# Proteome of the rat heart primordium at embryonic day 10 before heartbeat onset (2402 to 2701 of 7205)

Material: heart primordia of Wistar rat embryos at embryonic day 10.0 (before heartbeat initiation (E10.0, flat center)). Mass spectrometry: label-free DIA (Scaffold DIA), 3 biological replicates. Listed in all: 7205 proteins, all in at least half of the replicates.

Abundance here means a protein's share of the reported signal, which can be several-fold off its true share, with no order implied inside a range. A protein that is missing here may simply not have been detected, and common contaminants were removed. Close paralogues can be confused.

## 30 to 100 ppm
- Acsl3 (Fatty acid CoA ligase Acsl3)
- Ahcyl1 (S-adenosylhomocysteine hydrolase-like protein 1)
- Ak3 (GTP:AMP phosphotransferase AK3, mitochondrial)
- Akap13 (A-kinase anchor protein 13)
- Ankrd13a (Ankyrin repeat domain 13a)
- Anks1a (Ankyrin repeat and SAM domain containing 1 (Predicted))
- Arfgap1 (ADP-ribosylation factor GTPase-activating protein 1)
- Arg2 (Arginase-2, mitochondrial)
- Arhgap5 (Rho GTPase-activating protein 5)
- Arih1 (RBR-type E3 ubiquitin transferase)
- Armc1 (Armadillo repeat-containing protein 1)
- Atl2 (Atlastin GTPase 2)
- Aurkb (Aurora kinase B)
- Baiap2l1 (BAR/IMD domain-containing adapter protein 2-like 1)
- Bcar1 (Breast cancer anti-estrogen resistance protein 1)
- Bcat2 (Branched-chain-amino-acid aminotransferase, mitochondrial)
- Bend3 (BEN domain-containing 3)
- Bin1 (Myc box-dependent-interacting protein 1)
- Bola2 (BolA family member 2)
- Carnmt1 (Carnosine N-methyltransferase)
- Cbl (E3 ubiquitin-protein ligase CBL)
- Cdc34 (Cell division cycle 34, ubiqiutin-conjugating enzyme)
- Cecr2 (CECR2, histone acetyl-lysine reader)
- Cetn2 (Centrin 2)
- Coa3 (Cytochrome c oxidase assembly factor 3)
- Col1a2 (Collagen alpha-2(I) chain)
- Colec12 (Collectin-12)
- Coro1b (Coronin-1B)
- Cpne3 (Copine 3)
- Cwc22 (CWC22 spliceosome-associated protein homolog)
- Dcaf7 (DDB1 and CUL4-associated factor 7)
- Ddt (D-dopachrome decarboxylase)
- Ddx51 (DEAD-box helicase 51)
- Dhrs11 (Dehydrogenase/reductase 11)
- Dhx57 (DExH-box helicase 57)
- Dlat (Dihydrolipoyllysine-residue acetyltransferase component of pyruvate dehydrogenase complex, mitochondrial)
- Dnajc17 (DnaJ homolog subfamily C member 17)
- Dpysl3 (Dihydropyrimidinase-related protein 3)
- Dync1i2 (Cytoplasmic dynein 1 intermediate chain 2)
- Eef1e1 (Eukaryotic translation elongation factor 1 epsilon 1)
- Eif2b1 (Translation initiation factor eIF2B subunit alpha)
- Eif2b5 (Translation initiation factor eIF2B subunit epsilon)
- Eif4enif1 (Eukaryotic translation initiation factor 4E nuclear import factor 1)
- Eras (small monomeric GTPase)
- Erc1 (ELKS/Rab6-interacting/CAST family member 1)
- Erlin2 (Erlin-2)
- Espl1 (Separase)
- Esyt1 (Extended synaptotagmin-1)
- Exoc4 (Exocyst complex component 4)
- F11r (Junctional adhesion molecule A)
- Fam107b (Protein FAM107B)
- Fam114a2 (Family with sequence similarity 114, member A2)
- Fam120a (Family with sequence similarity 120A)
- Fam136a (Protein FAM136A)
- Fam193a (Family with sequence similarity 193, member A)
- Fam3c (Protein FAM3C)
- Fam49b (Fam49b protein)
- Fam83d (Family with sequence similarity 83, member D)
- Fbxo22 (F-box protein 22)
- Flot2 (Flotillin-2)
- Fnta (Protein farnesyltransferase/geranylgeranyltransferase type-1 subunit alpha)
- Focad (Focadhesin)
- Galnt7 (N-acetylgalactosaminyltransferase 7)
- Ggct (Gamma-glutamylcyclotransferase)
- Gmfb (Glia maturation factor beta)
- Gmppb (GDP-mannose pyrophosphorylase B)
- Gnai3 (Guanine nucleotide-binding protein G(i) subunit alpha-3)
- Golga2 (Golgin subfamily A member 2)
- Gpc3 (Glypican-3)
- Grk2 (Beta-adrenergic receptor kinase 1)
- Gtf3c5 (General transcription factor IIIC subunit 5)
- H1-0 (Histone H1.0)
- Hmmr (Hyaluronan-mediated motility receptor)
- Huwe1 (E3 ubiquitin-protein ligase HUWE1)
- Ice2 (Interactor of little elongation complex ELL subunit 2)
- Idi1 (Isopentenyl-diphosphate Delta-isomerase 1)
- Ilk (Scaffold protein ILK)
- Isg20l2 (Interferon-stimulated 20 kDa exonuclease-like 2)
- Itgav (Integrin subunit alpha V)
- Klhdc4 (Kelch domain containing 4)
- Klhl9 (Kelch-like 9 (Drosophila))
- Lgals1 (Galectin-1)
- Lipa (Lysosomal acid lipase/cholesteryl ester hydrolase)
- Lnpk (Endoplasmic reticulum junction formation protein lunapark)
- Mcrip1 (Mapk-regulated corepressor-interacting protein 1)
- Med23 (Mediator of RNA polymerase II transcription subunit 23)
- Mettl3 (Methyltransferase-like 3)
- Mier1 (Mesoderm induction early response protein 1)
- Mrpl16 (Large ribosomal subunit protein uL16m)
- Mrpl38 (Large ribosomal subunit protein mL38)
- Mrpl43 (Mitochondrial ribosomal protein L43)
- Mrpl49 (39S ribosomal protein L49, mitochondrial)
- Mrps15 (Small ribosomal subunit protein uS15m)
- Msto1 (Protein misato homolog 1)
- Mttp (Microsomal triglyceride transfer protein large subunit)
- Mtx1 (Metaxin 1)
- Myl9 (Myosin regulatory light polypeptide 9)
- Ncam1 (Neural cell adhesion molecule 1)
- Nck1 (NCK adaptor protein 1)
- Ndufaf4 (NADH dehydrogenase [ubiquinone] 1 alpha subcomplex assembly factor 4)
- Ndufb9 (Complex I-B22)
- Ndufc2 (NADH dehydrogenase [ubiquinone] 1 subunit C2)
- Nedd8 (Ubiquitin-like protein NEDD8)
- Noc4l (Nucleolar complex protein 4 homolog)
- Nt5dc1 (5'-nucleotidase domain containing 1 (Predicted), isoform CRA_a)
- Ntan1 (N-terminal asparagine amidase)
- Nudcd2 (NudC domain-containing protein 2)
- Nup58 (Nucleoporin p58/p45)
- Nusap1 (Nucleolar and spindle-associated protein 1)
- Ogfr (Opioid growth factor receptor)
- Osbp (Oxysterol-binding protein)
- Parn (Poly(A)-specific ribonuclease PARN)
- Pdcd2 (Programmed cell death protein 2)
- Pdlim4 (PDZ and LIM domain protein 4)
- Phpt1 (14 kDa phosphohistidine phosphatase)
- Pih1d1 (PIH1 domain-containing protein 1)
- Pir (Pirin)
- Pithd1 (PITH domain-containing 1)
- Polr2c (Polymerase (RNA) II (DNA directed) polypeptide C, 33kDa)
- Polr3c (DNA-directed RNA polymerase III subunit RPC3)
- Ppic (Peptidyl-prolyl cis-trans isomerase)
- Ppig (Peptidyl-prolyl cis-trans isomerase G)
- Ppp1r2 (Protein phosphatase inhibitor 2)
- Ppp2r5a (Serine/threonine-protein phosphatase 2A 56 kDa regulatory subunit)
- Ppp4c (Serine/threonine-protein phosphatase 4 catalytic subunit)
- Preb (Guanine nucleotide-exchange factor SEC12)
- Prkaa1 (5'-AMP-activated protein kinase catalytic subunit alpha-1)
- Prkar2a (cAMP-dependent protein kinase type II-alpha regulatory subunit)
- Ptbp2 (Polypyrimidine tract-binding protein 2)
- Pycr2 (Pyrroline-5-carboxylate reductase 2)
- Qtrt1 (Queuine tRNA-ribosyltransferase catalytic subunit 1)
- Rab21 (Ras-related protein Rab-21)
- Rab23 (RAB23, member RAS oncogene family)
- Rabgap1 (G protein-coupled receptor 21 (Predicted), isoform CRA_a)
- Rae1 (mRNA export factor)
- Rap1gds1 (RAP1, GTP-GDP dissociation stimulator 1 (Predicted), isoform CRA_a)
- Rbfox2 (RNA binding protein fox-1 homolog 2)
- Rbmxrtl (RNA-binding motif protein, X chromosome retrogene-like)
- Reps1 (RALBP1-associated Eps domain-containing 1)
- RGD1310507 (Similar to RIKEN cDNA 1300017J02)
- Rida (2-iminobutanoate/2-iminopropanoate deaminase)
- Rps19bp1 (40S ribosomal protein S19-binding protein 1)
- Rptor (Regulatory-associated protein of MTOR, complex 1)
- Rras2 (RAS-related 2)
- Rrp15 (RRP15-like protein)
- Rrp8 (Ribosomal RNA-processing protein 8)
- Rsrc2 (Arginine/serine-rich coiled-coil protein 2)
- Sall1 (Spalt-like transcription factor 1)
- Sdcbp (Syntenin-1)
- Sec24b (SEC24 homolog B, COPII coat complex component)
- Serpinf2 (Serpin family F member 2)
- Sf3b4 (Splicing factor 3B subunit 4)
- Sgpl1 (Sphingosine-1-phosphate lyase 1)
- Slc12a7 (Solute carrier family 12 member 7)
- Smarca1 (SWI/SNF-related, matrix-associated, actin-dependent regulator of chromatin, subfamily a, member 1)
- Smarcd2 (SWI/SNF-related matrix-associated actin-dependent regulator of chromatin subfamily D member 2)
- Smc5 (Structural maintenance of chromosomes protein 5)
- Smg6 (SMG6 nonsense mediated mRNA decay factor)
- Spag9 (Sperm-associated antigen 9)
- Sparc (SPARC)
- Spast (Spastin)
- Specc1l (Cytospin-A)
- Spryd4 (SPRY domain-containing protein 4)
- Srsf11 (Serine and arginine-rich-splicing factor 11)
- Srsf4 (Serine and arginine-rich-splicing factor 4)
- Ssu72 (RNA polymerase II subunit A C-terminal domain phosphatase SSU72)
- Stam (Signal transducing adaptor molecule)
- Stam2 (Signal transducing adapter molecule 2)
- Stx5 (Syntaxin-5)
- Sun1 (Sad1 and UNC84 domain-containing 1)
- Surf6 (Surfeit 6)
- Swap70 (SWAP complex protein (Predicted), isoform CRA_b)
- Sypl1 (Synaptophysin-like 1)
- Thoc3 (THO complex 3)
- Timm23 (Mitochondrial import inner membrane translocase subunit Tim23)
- Tmem214 (Transmembrane protein 214)
- Tmf1 (RCG56136, isoform CRA_a)
- Tmtc3 (Dolichyl-phosphate-mannose--protein mannosyltransferase)
- Trim25 (Tripartite motif-containing 25)
- Txndc15 (Thioredoxin domain-containing protein 15)
- U2af1 (RCG60540, isoform CRA_a)
- Uba5 (Ubiquitin-like modifier-activating enzyme 5)
- Ube2s (Ubiquitin-conjugating enzyme E2 S)
- Ubl5 (Ubiquitin-like protein 5)
- Ufc1 (Ubiquitin-fold modifier-conjugating enzyme 1)
- Urod (Uroporphyrinogen decarboxylase)
- Usp3 (Ubiquitin carboxyl-terminal hydrolase)
- Vac14 (Protein VAC14 homolog)
- Vps13c (Vacuolar protein sorting 13 homolog C)
- Vps4b (Vesicle-fusing ATPase)
- Wbp2 (WW domain-binding protein 2)
- Xrn1 (5'-3' exoribonuclease 1)

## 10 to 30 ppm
- Aarsd1 (Alanyl-tRNA editing protein Aarsd1)
- Adh1 (Alcohol dehydrogenase 1)
- Arfgef1 (Brefeldin A-inhibited guanine nucleotide-exchange protein 1)
- Bag3 (BAG cochaperone 3)
- Cep170 (Centrosomal protein 170)
- Cnpy3 (Canopy FGF-signaling regulator 3)
- Cog5 (Conserved oligomeric Golgi complex subunit 5)
- Commd10 (COMM domain containing 10, isoform CRA_a)
- Cox15 (COX15 homolog, cytochrome c oxidase assembly protein (Yeast), isoform CRA_a)
- Dad1 (Dolichyl-diphosphooligosaccharide--protein glycosyltransferase subunit DAD1)
- Dsg2 (Desmoglein 2)
- Dvl2 (Dishevelled segment polarity protein 2)
- Eif2s3y (Eukaryotic translation initiation factor 2 subunit 3, Y-linked)
- Eml1 (Echinoderm microtubule-associated protein-like 1)
- Enpp3 (Ectonucleotide pyrophosphatase/phosphodiesterase family member 3)
- Ep400 (E1A-binding protein p400)
- Fam32a (Protein FAM32A)
- Fbxo30 (F-box only protein 30)
- Fis1 (Mitochondrial fission 1 protein)
- Fkbp1a (Peptidyl-prolyl cis-trans isomerase FKBP1A)
- Fstl1 (Follistatin-related protein 1)
- Gak (Cyclin-G-associated kinase)
- Galm (Galactose mutarotase)
- Get4 (Guided entry of tail-anchored proteins factor 4)
- Gga3 (ADP-ribosylation factor-binding protein GGA3)
- Gls (Glutaminase kidney isoform, mitochondrial)
- Gnpat (Dihydroxyacetone phosphate acyltransferase)
- Gns (N-acetylglucosamine-6-sulfatase)
- Hdhd5 (Cat eye syndrome chromosome region, candidate 5 homolog (Human) (Predicted))
- Hpf1 (Histone PARylation factor 1)
- Imp3 (IMP U3 small nucleolar ribonucleoprotein 3)
- Irf2bp1 (Interferon regulatory factor 2 binding protein 1 (Predicted))
- Kat7 (Histone acetyltransferase KAT7)
- Kras (GTPase KRas)
- LOC100912618 (Ubiquitin-conjugating enzyme E2 variant 1-like)
- Mapre2 (Microtubule-associated protein RP/EB family member 2)
- Mark2 (Serine/threonine-protein kinase MARK2)
- Mdc1 (Mediator of DNA damage checkpoint protein 1)
- Med12 (Mediator complex subunit 12)
- Mex3a (Mex-3 RNA binding family member A)
- Mib1 (RING-type E3 ubiquitin transferase)
- Mms19 (MMS19 nucleotide excision repair protein)
- Mmtag2 (Multiple myeloma tumor-associated protein 2 homolog)
- Mrc2 (C-type mannose receptor 2)
- Mrpl15 (39S ribosomal protein L15, mitochondrial)
- Mrps26 (Small ribosomal subunit protein mS26)
- Mrps30 (Mitochondrial ribosomal protein S30)
- Mrps7 (Small ribosomal subunit protein uS7m)
- Msi2 (Musashi RNA-binding protein 2)
- Myo1c (Unconventional myosin-Ic)
- Ndufb7 (Complex I-B18)
- Necap1 (Adaptin ear-binding coat-associated protein 1)
- NEWGENE_1309551 (Nucleolar protein 8)
- Nom1 (Nucleolar protein with MIF4G domain 1)
- Nt5c3b (7-methylguanosine phosphate-specific 5'-nucleotidase)
- Nudt3 (Diphosphoinositol polyphosphate phosphohydrolase 1)
- P4ha2 (Procollagen-proline 4-dioxygenase)
- Pdpr (Pyruvate dehydrogenase phosphatase regulatory subunit)
- Pik3r4 (Phosphoinositide 3-kinase regulatory subunit 4)
- Pklr (Pyruvate kinase PKLR)
- Pkm (Pyruvate kinase PKM)
- Pms1 (PMS1 homolog 1, mismatch repair system component)
- Polr1e (Polymerase (RNA) I associated factor 1 (Predicted))
- Pon1 (Serum paraoxonase/arylesterase 1)
- Ppp1r18 (Protein phosphatase 1, regulatory subunit 18)
- Prxl2a (Peroxiredoxin-like 2A)
- Ptpn2 (Tyrosine-protein phosphatase non-receptor type 2)
- Rabl6 (RAB, member RAS oncogene family-like 6)
- Rbm7 (RNA-binding motif protein 7)
- Rdh11 (NADP-retinol dehydrogenase)
- RGD1308134 (RCG33221, isoform CRA_c)
- RGD1560402 (Phosphoglycerate kinase)
- Rhot1 (Ras homolog family member T1)
- Rpl7l1 (Ribosomal protein L7-like 1)
- Rybp (RING1 and YY1-binding protein)
- Sccpdh (Saccharopine dehydrogenase-like oxidoreductase)
- Serpine2 (Glia-derived nexin)
- Setd2 (SET domain-containing protein 2)
- Sik3 (Non-specific serine/threonine protein kinase)
- Snx12 (Sorting nexin 12)
- Srfbp1 (Serum response factor-binding protein 1)
- Stk38 (Serine/threonine kinase 38)
- Strn4 (Striatin 4)
- Stxbp4 (Syntaxin-binding protein 4)
- Svil (Supervillin)
- Szrd1 (SUZ RNA-binding domain-containing)
- Tbcc (Tubulin-folding cofactor C)
- Tfdp1 (Transcription factor)
- Tmlhe (Trimethyllysine dioxygenase, mitochondrial)
- Trip6 (LOC686323 protein)
- Tspan6 (Tetraspanin)
- Tsta3 (GDP-4-keto-6-deoxy-D-mannose-3,5-epimerase-4-reductase)
- Ttc27 (Tetratricopeptide repeat protein 27)
- Tuba4a (Tubulin alpha-4A chain)
- Ube2v2 (Ubiquitin-conjugating enzyme E2 variant 2)
- Upf2 (UPF2, regulator of nonsense mediated mRNA decay)
- Vcpip1 (Deubiquitinating protein VCPIP1)
- Vps25 (Vacuolar protein-sorting-associated protein 25)
- Vps51 (Vacuolar protein sorting-associated protein 51 homolog)
- Wls (Protein wntless homolog)
- Ythdc1 (YTH domain-containing protein 1)
- Zc3h13 (Zinc finger CCCH type-containing 13)
- Zc3h7b (Zinc finger CCCH-type-containing 7B)
- Zfp106 (Zinc finger protein 106)
- Zfp281 (Zinc finger protein 281)
- Zfp318 (Zinc finger protein 318)
- Zfp598 (RING-type E3 ubiquitin transferase)
- Znhit6 (Uncharacterized protein RGD1308723_predicted)